Title: PET20 (Protein PET20, mitochondrial) in Saccharomyces cerevisiae

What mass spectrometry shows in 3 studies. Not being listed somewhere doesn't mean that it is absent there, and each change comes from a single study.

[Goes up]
• clarified lysate of Saccharomyces cerevisiae BY4742 cells from log-phase culture; desiccated and rehydrated soluble fraction vs total lysate: 1.7× (n=3)

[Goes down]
• mitochondria isolated from Saccharomyces cerevisiae YPH499 cells; 37 °C vs 23 °C in wild type: 3.9× (n=4)

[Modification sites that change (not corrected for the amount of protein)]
• S108 phosphorylation (Q99373): Saccharomyces cerevisiae wild-type cells grown in synthetic dextrose complete medium; nitrogen starvation vs exponential growth, wild type: 2.3× lower (n=6)